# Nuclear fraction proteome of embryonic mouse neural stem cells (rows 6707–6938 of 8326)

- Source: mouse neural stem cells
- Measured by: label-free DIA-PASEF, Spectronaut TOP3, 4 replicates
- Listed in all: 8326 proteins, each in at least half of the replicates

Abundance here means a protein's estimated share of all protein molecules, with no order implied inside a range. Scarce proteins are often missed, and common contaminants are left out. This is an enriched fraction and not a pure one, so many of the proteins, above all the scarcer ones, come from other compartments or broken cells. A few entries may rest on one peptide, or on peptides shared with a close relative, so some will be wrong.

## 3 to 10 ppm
- Ablim1, Actin-binding LIM protein 1	annotated in: cytoplasm and cytoskeleton
- Adcy6, Adenylate cyclase type 6	annotated in: cell membrane and cell projection
- Aff3, AF4/FMR2 family member 3	annotated in: nucleus
- Aggf1, Angiogenic factor with G patch and FHA domains 1	annotated in: cytoplasm and secreted
- Alg1, Chitobiosyldiphosphodolichol beta-mannosyltransferase	annotated in: endoplasmic reticulum
- Alg6, Dolichyl pyrophosphate Man9GlcNAc2 alpha-1,3-glucosyltransferase	annotated in: endoplasmic reticulum
- Anapc13, Anaphase-promoting complex subunit 13	annotated in: nucleus
- Ankrd28, Serine/threonine-protein phosphatase 6 regulatory ankyrin repeat subunit A	annotated in: nucleus and nucleoplasm
- Ap1s3, AP-1 complex subunit sigma-3	annotated in: Golgi and cytoplasmic vesicle membrane
- Apaf1, Apoptotic protease-activating factor 1	annotated in: cytoplasm
- Appl2, DCC-interacting protein 13-beta	annotated in: early endosome membrane and nucleus
- Arfgef3, Brefeldin A-inhibited guanine nucleotide-exchange protein 3	annotated in: cytoplasmic vesicle and secretory vesicle
- Arhgef39, Rho guanine nucleotide exchange factor 39	annotated in: cell membrane
- Asf1b, Histone chaperone ASF1B	annotated in: nucleus and cytoplasm
- Atf6, Cyclic AMP-dependent transcription factor ATF-6 alpha	annotated in: endoplasmic reticulum and Golgi
- Atg16l1, Autophagy-related protein 16-1	annotated in: cytoplasm and preautophagosomal structure membrane
- Atp2c1, Calcium-transporting ATPase type 2C member 1	annotated in: Golgi
- Atxn7l1, Ataxin-7-like protein 1
- B3galnt2, UDP-GalNAc:beta-1,3-N-acetylgalactosaminyltransferase 2	annotated in: Golgi and endoplasmic reticulum
- Bbs4, BBSome complex member BBS4	annotated in: cytoplasm and cytoskeleton
- Bbs9, Protein PTHB1	annotated in: cell projection and cilium membrane
- Bex2, Protein BEX2	annotated in: cytoplasm and nucleus
- Bltp2, Bridge-like lipid transfer protein family member 2	annotated in: cell membrane and endoplasmic reticulum
- Blvra, Biliverdin reductase A	annotated in: cytoplasm and cytosol
- Brox, BRO1 domain-containing protein BROX	annotated in: nucleus
- Bscl2, Seipin	annotated in: endoplasmic reticulum and lipid droplet
- C1galt1, Glycoprotein-N-acetylgalactosamine 3-beta-galactosyltransferase 1	annotated in: membrane
- Cacnb1, Voltage-dependent L-type calcium channel subunit beta-1	annotated in: cell membrane and sarcolemma
- Cadps, Calcium-dependent secretion activator 1	annotated in: synapse and cytoplasmic vesicle
- Cap2, Adenylyl cyclase-associated protein 2	annotated in: cell membrane
- Cars2, Probable cysteine--tRNA ligase, mitochondrial	annotated in: mitochondrion
- Cdc14a, Dual specificity protein phosphatase CDC14A	annotated in: nucleus and cytoplasm
- Cep63, Centrosomal protein of 63 kDa	annotated in: cytoplasm and cytoskeleton
- Cfap97, Cilia- and flagella-associated protein 97
- Clcn3, H(+)/Cl(-) exchange transporter 3	annotated in: cytoplasmic vesicle and secretory vesicle membrane
- Cnr1, Cannabinoid receptor 1	annotated in: cell membrane and mitochondrion
- Commd1, COMM domain-containing protein 1	annotated in: nucleus and cytoplasm
- Commd5, COMM domain-containing protein 5	annotated in: nucleus and cytoplasm
- Cox10, Protoheme IX farnesyltransferase, mitochondrial	annotated in: mitochondrion
- Cox16, Cytochrome c oxidase assembly protein COX16 homolog, mitochondrial	annotated in: mitochondrion
- Cry2, Cryptochrome-2	annotated in: cytoplasm and nucleus
- Cuta, Protein CutA
- Cxcr4, C-X-C chemokine receptor type 4	annotated in: cell membrane and cell junction
- Dcp1a, mRNA-decapping enzyme 1A	annotated in: cytoplasm and p-body
- Dcun1d3, DCN1-like protein 3	annotated in: cell membrane and cytoplasm
- Decr2, Peroxisomal 2,4-dienoyl-CoA reductase [(3E)-enoyl-CoA-producing]	annotated in: peroxisome
- Dffb, DNA fragmentation factor subunit beta	annotated in: cytoplasm and nucleus
- Dhx57, Putative ATP-dependent RNA helicase DHX57
- Dnmbp, Dynamin-binding protein	annotated in: cytoplasm and Golgi
- Dph2, 2-(3-amino-3-carboxypropyl)histidine synthase subunit 2
- Dtnb, Dystrobrevin beta	annotated in: cytoplasm and postsynaptic density
- E2f7, Transcription factor E2F7	annotated in: nucleus
- E2f8, Transcription factor E2F8	annotated in: nucleus
- Ednrb, Endothelin receptor type B	annotated in: cell membrane
- Elk3, ETS domain-containing protein Elk-3	annotated in: nucleus
- Elovl4, Very long chain fatty acid elongase 4	annotated in: endoplasmic reticulum
- Eml3, Echinoderm microtubule-associated protein-like 3	annotated in: cytoplasm and cytoskeleton
- Eml5, Echinoderm microtubule-associated protein-like 5	annotated in: cytoplasm and cytoskeleton
- Enpp3, Ectonucleotide pyrophosphatase/phosphodiesterase family member 3	annotated in: cell membrane and apical cell membrane
- Erg, Transcriptional regulator ERG	annotated in: nucleus and cytoplasm
- Esrra, Steroid hormone receptor ERR1	annotated in: nucleus and cytoplasm
- Fam177a1, Protein FAM177A1
- Fbxl14, F-box/LRR-repeat protein 14	annotated in: cytoplasm
- Fgd4, FYVE, RhoGEF and PH domain-containing protein 4	annotated in: cytoplasm and cytoskeleton
- Fhip1b, FHF complex subunit HOOK-interacting protein 1B
- Fignl1, Fidgetin-like protein 1	annotated in: nucleus and cytoplasm
- Focad, Focadhesin	annotated in: cell junction and focal adhesion
- Frmd4b, FERM domain-containing protein 4B	annotated in: cytoplasm and cytoskeleton
- Frmd8, FERM domain-containing protein 8	annotated in: cytoplasm and cytosol
- Gca, Grancalcin	annotated in: cytoplasm and cytoplasmic granule membrane
- Ggnbp2, Gametogenetin-binding protein 2	annotated in: cytoplasmic vesicle
- Glcci1, Glucocorticoid-induced transcript 1 protein
- Gmcl1, Germ cell-less protein-like 1	annotated in: nucleus
- Gpatch2, G patch domain-containing protein 2	annotated in: nucleus and nucleolus
- Gpd1l, Glycerol-3-phosphate dehydrogenase 1-like protein	annotated in: cytoplasm
- Gstm1, Glutathione S-transferase Mu 1	annotated in: cytoplasm
- Heph, Hephaestin	annotated in: basolateral cell membrane
- Hip1r, Huntingtin-interacting protein 1-related protein	annotated in: cytoplasm and perinuclear region
- Hsd11b2, 11-beta-hydroxysteroid dehydrogenase type 2	annotated in: microsome and endoplasmic reticulum
- Inpp5d, Phosphatidylinositol 3,4,5-trisphosphate 5-phosphatase 1	annotated in: cytoplasm and cell membrane
- Iqce, IQ domain-containing protein E	annotated in: cell projection and cilium membrane
- Itga2, Integrin alpha-2	annotated in: membrane
- Itga3, Integrin alpha-3	annotated in: cell membrane and cell projection
- Jcad, Junctional cadherin 5-associated protein	annotated in: cell junction and adherens junction
- Kalrn, Kalirin	annotated in: cytoplasm and cytoskeleton
- Kcna3, Potassium voltage-gated channel subfamily A member 3	annotated in: cell membrane
- Kdelr1, ER lumen protein-retaining receptor 1	annotated in: Golgi and cytoplasmic vesicle
- Kif14, Kinesin-like protein KIF14	annotated in: nucleus and cytoplasm
- Kmt5c, Histone-lysine N-methyltransferase KMT5C	annotated in: nucleus and chromosome
- Ksr1, Kinase suppressor of Ras 1	annotated in: cytoplasm and membrane
- Ldb2, LIM domain-binding protein 2	annotated in: nucleus
- Lmtk2, Serine/threonine-protein kinase LMTK2	annotated in: membrane
- Lpl, Lipoprotein lipase	annotated in: cell membrane and secreted
- Ltv1, Protein LTV1 homolog
- Ly6e, Lymphocyte antigen 6E	annotated in: cell membrane
- Map3k7, Mitogen-activated protein kinase kinase kinase 7	annotated in: cytoplasm and cell membrane
- Mapkap1, Target of rapamycin complex 2 subunit MAPKAP1	annotated in: cell membrane and endoplasmic reticulum
- Mbnl3, Muscleblind-like protein 3	annotated in: nucleus and cytoplasm
- Mgat5, Alpha-1,6-mannosylglycoprotein 6-beta-N-acetylglucosaminyltransferase A	annotated in: Golgi and perikaryon
- Mical3, [F-actin]-monooxygenase MICAL3	annotated in: cytoplasm and cell cortex
- Mmab, Corrinoid adenosyltransferase MMAB	annotated in: mitochondrion
- Mpi, Mannose-6-phosphate isomerase	annotated in: cytoplasm
- Mtmr10, Myotubularin-related protein 10
- Mtnap1, Mitochondrial nucleoid-associated protein 1	annotated in: mitochondrion
- Mtpn, Myotrophin	annotated in: cytoplasm and nucleus
- Mtrf1, Peptide chain release factor 1, mitochondrial	annotated in: mitochondrion
- Myo1e, Unconventional myosin-Ie	annotated in: cytoplasm and cell junction
- Nagk, N-acetyl-D-glucosamine kinase
- Napepld, N-acyl-phosphatidylethanolamine-hydrolyzing phospholipase D	annotated in: Golgi and early endosome membrane
- Nbea, Neurobeachin	annotated in: membrane and endomembrane system
- Ncald, Neurocalcin-delta
- Nfat5, Nuclear factor of activated T-cells 5	annotated in: nucleus and cytoplasm
- Nfkb1, Nuclear factor NF-kappa-B p105 subunit	annotated in: cytoplasm and nucleus
- Nherf1, Na(+)/H(+) exchange regulatory cofactor NHE-RF1	annotated in: cytoplasm and apical cell membrane
- Nit1, Deaminated glutathione amidase	annotated in: mitochondrion and cytoplasm
- Nlgn2, Neuroligin-2	annotated in: cell membrane and postsynaptic cell membrane
- Nphp3, Nephrocystin-3	annotated in: cell projection and cilium
- Nprl3, GATOR1 complex protein NPRL3	annotated in: lysosome
- Nt5c, 5'(3')-deoxyribonucleotidase, cytosolic type	annotated in: cytoplasm
- Ntm, Neurotrimin	annotated in: cell membrane
- Nubp1, Cytosolic Fe-S cluster assembly factor NUBP1	annotated in: cytoplasm and nucleus
- Nudt2, Bis(5'-nucleosyl)-tetraphosphatase [asymmetrical]
- Olfml3, Olfactomedin-like protein 3	annotated in: secreted
- Ostf1, Osteoclast-stimulating factor 1	annotated in: cytoplasm
- Oxnad1, Oxidoreductase NAD-binding domain-containing protein 1
- Pcnx3, Pecanex-like protein 3	annotated in: membrane
- Pde7a, High affinity 3',5'-cyclic-AMP phosphodiesterase 7A	annotated in: cytoplasm and cytosol
- Pdlim5, PDZ and LIM domain protein 5	annotated in: postsynaptic density and presynapse
- Pdxp, Chronophin	annotated in: cytoplasm and cytosol
- Pfn2, Profilin-2	annotated in: cytoplasm and cytoskeleton
- Phkb, Phosphorylase b kinase regulatory subunit beta	annotated in: cell membrane
- Pi4kb, Phosphatidylinositol 4-kinase beta	annotated in: endomembrane system and mitochondrion
- Pias3, E3 SUMO-protein ligase PIAS3	annotated in: cytoplasm and nucleus
- Pidd1, p53-induced death domain-containing protein 1	annotated in: cytoplasm and nucleus
- Pigq, Phosphatidylinositol N-acetylglucosaminyltransferase subunit Q	annotated in: membrane
- Pik3c3, Phosphatidylinositol 3-kinase catalytic subunit type 3	annotated in: midbody and late endosome
- Pls1, Plastin-1	annotated in: cytoplasm and cell projection
- Pls3, Plastin-3	annotated in: cytoplasm
- Pltp, Phospholipid transfer protein	annotated in: secreted and nucleus
- Plxna4, Plexin-A4	annotated in: cell membrane
- Polk, DNA polymerase kappa	annotated in: nucleus
- Pomgnt1, Protein O-linked-mannose beta-1,2-N-acetylglucosaminyltransferase 1	annotated in: Golgi
- Ppp2r5b, Serine/threonine-protein phosphatase 2A 56 kDa regulatory subunit beta isoform	annotated in: cytoplasm
- Ppp4r3b, Serine/threonine-protein phosphatase 4 regulatory subunit 3B	annotated in: cytoplasm and cytoskeleton
- Pptc7, Protein phosphatase PTC7 homolog	annotated in: mitochondrion
- Prdm4, PR domain zinc finger protein 4	annotated in: nucleus
- Prmt9, Protein arginine N-methyltransferase 9	annotated in: cytoplasm
- Pxylp1, 2-phosphoxylose phosphatase 1	annotated in: Golgi
- Q8WUR0, Protein C19orf12 homolog	annotated in: mitochondrion and endoplasmic reticulum
- Q9D2X8, Uncharacterized protein C8orf76 homolog
- Rab34, Ras-related protein Rab-34	annotated in: cytoplasm and Golgi
- Rabep2, Rab GTPase-binding effector protein 2	annotated in: cytoplasm and early endosome
- Rad17, Cell cycle checkpoint protein RAD17	annotated in: nucleus and chromosome
- Rad51c, DNA repair protein RAD51 homolog 3	annotated in: nucleus and cytoplasm
- Rangrf, Ran guanine nucleotide release factor	annotated in: nucleus and cytoplasm
- Rassf2, Ras association domain-containing protein 2	annotated in: nucleus and cytoplasm
- Rbm48, RNA-binding protein 48
- Rc3h1, Roquin-1	annotated in: cytoplasm and p-body
- Rev3l, DNA polymerase zeta catalytic subunit	annotated in: nucleus
- Rfk, Riboflavin kinase	annotated in: cytoplasm
- Rnf187, E3 ubiquitin-protein ligase RNF187	annotated in: cytoplasm and nucleus
- Rnf26, E3 ubiquitin-protein ligase RNF26	annotated in: endoplasmic reticulum
- Rnft2, RING finger and transmembrane domain-containing protein 2	annotated in: membrane
- Rps6kb2, Ribosomal protein S6 kinase beta-2	annotated in: cytoplasm and nucleus
- Rspo2, R-spondin-2	annotated in: secreted
- Ryk, Tyrosine-protein kinase RYK	annotated in: membrane and nucleus
- Samtor, S-adenosylmethionine sensor upstream of mTORC1
- Saraf, Store-operated calcium entry-associated regulatory factor	annotated in: endoplasmic reticulum
- Scube3, Signal peptide, CUB and EGF-like domain-containing protein 3	annotated in: secreted and cell surface
- Sdf2, Stromal cell-derived factor 2	annotated in: secreted
- Sdhaf1, Succinate dehydrogenase assembly factor 1, mitochondrial	annotated in: mitochondrion
- Sec14l1, SEC14-like protein 1	annotated in: cytoplasm and Golgi
- Sema7a, Semaphorin-7A	annotated in: cell membrane
- Sephs2, Selenide, water dikinase 2
- Sgo2a, Shugoshin 2A	annotated in: nucleus and chromosome
- Sgpp1, Sphingosine-1-phosphate phosphatase 1	annotated in: endoplasmic reticulum and cell membrane
- Siae, Sialate O-acetylesterase	annotated in: lysosome and cytoplasm
- Snx11, Sorting nexin-11	annotated in: cell membrane and endosome
- Snx8, Sorting nexin-8	annotated in: early endosome membrane
- Sobp, Sine oculis-binding protein homolog
- Sphk2, Sphingosine kinase 2	annotated in: lysosome and cytoplasm
- Spire1, Protein spire homolog 1	annotated in: cytoplasm and cytoskeleton
- Ssx2ip, Afadin- and alpha-actinin-binding protein	annotated in: cell junction and adherens junction
- St3gal5, Lactosylceramide alpha-2,3-sialyltransferase	annotated in: Golgi
- Tab2, TGF-beta-activated kinase 1 and MAP3K7-binding protein 2	annotated in: membrane and endosome membrane
- Tbc1d13, TBC1 domain family member 13	annotated in: membrane and cytoplasm
- Tbc1d23, TBC1 domain family member 23	annotated in: Golgi and cytoplasmic vesicle
- Tcaf2, TRPM8 channel-associated factor 2	annotated in: cell membrane
- Tcp11l1, T-complex protein 11-like protein 1
- Tctn3, Tectonic-3	annotated in: membrane
- Tead4, Transcriptional enhancer factor TEF-3	annotated in: nucleus
- Tes, Testin	annotated in: cytoplasm and cell junction
- Tfb2m, Dimethyladenosine transferase 2, mitochondrial	annotated in: mitochondrion
- Tgfbi, Transforming growth factor-beta-induced protein ig-h3	annotated in: secreted and extracellular space
- Thnsl1, Threonine synthase-like 1
- Tiam2, Rho guanine nucleotide exchange factor TIAM2	annotated in: cytoplasm and cell projection
- Tjap1, Tight junction-associated protein 1	annotated in: Golgi and cell junction
- Tmed3, Transmembrane emp24 domain-containing protein 3	annotated in: endoplasmic reticulum and Golgi
- Tmem129, E3 ubiquitin-protein ligase TM129	annotated in: endoplasmic reticulum
- Tmem164, Transmembrane protein 164	annotated in: membrane
- Tmem38b, Trimeric intracellular cation channel type B	annotated in: endoplasmic reticulum
- Tmub2, Transmembrane and ubiquitin-like domain-containing protein 2	annotated in: membrane
- Tpcn1, Two pore calcium channel protein 1	annotated in: lysosome and endosome membrane
- Traf6, TNF receptor-associated factor 6	annotated in: cytoplasm and cell cortex
- Trmt11, tRNA (guanine(10)-N(2))-methyltransferase TRMT11	annotated in: cytoplasm
- Trmt5, tRNA (guanine(37)-N(1))-methyltransferase	annotated in: mitochondrion and nucleus
- Trub2, Pseudouridylate synthase TRUB2, mitochondrial	annotated in: mitochondrion
- Tsc22d4, TSC22 domain family protein 4	annotated in: nucleus and cytoplasm
- Ttll1, Polyglutamylase complex subunit TTLL1	annotated in: cytoplasm and cytoskeleton
- Tubgcp5, Gamma-tubulin complex component 5	annotated in: cytoplasm and cytoskeleton
- Txndc16, Thioredoxin domain-containing protein 16	annotated in: secreted and endoplasmic reticulum
- Ubac1, Ubiquitin-associated domain-containing protein 1	annotated in: cytoplasm
- Ube3b, Ubiquitin-protein ligase E3B	annotated in: postsynaptic density
- Ubox5, RING finger protein 37	annotated in: nucleus
- Ubxn2b, UBX domain-containing protein 2B	annotated in: nucleus and cytoplasm
- Ugdh, UDP-glucose 6-dehydrogenase
- Uprt, Uracil phosphoribosyltransferase homolog	annotated in: cytoplasm and nucleus
- Vps41, Vacuolar protein sorting-associated protein 41 homolog	annotated in: endosome membrane and late endosome membrane
- Vwa1, von Willebrand factor A domain-containing protein 1	annotated in: secreted and extracellular space
- Vwa8, von Willebrand factor A domain-containing protein 8	annotated in: mitochondrion
- Wasf3, Actin-binding protein WASF3	annotated in: cytoplasm and cytoskeleton
- Wdr41, WD repeat-containing protein 41	annotated in: cytoplasm
- Wdr45, WD repeat domain phosphoinositide-interacting protein 4	annotated in: preautophagosomal structure and cytoplasm
- Wdr53, WD repeat-containing protein 53
- Wnk2, Serine/threonine-protein kinase WNK2	annotated in: cytoplasm and cell membrane
- Yif1a, Protein YIF1A	annotated in: endoplasmic reticulum and Golgi
- Zbtb44, Zinc finger and BTB domain-containing protein 44	annotated in: nucleus
- Zfand1, AN1-type zinc finger protein 1	annotated in: cytoplasm and stress granule
- Zfp3, Zinc finger protein 3	annotated in: nucleus
- Znf142, Zinc finger protein 142	annotated in: nucleus
- Znf76, Zinc finger protein 76	annotated in: nucleus
- Zyx, Zyxin	annotated in: cytoplasm and cytoskeleton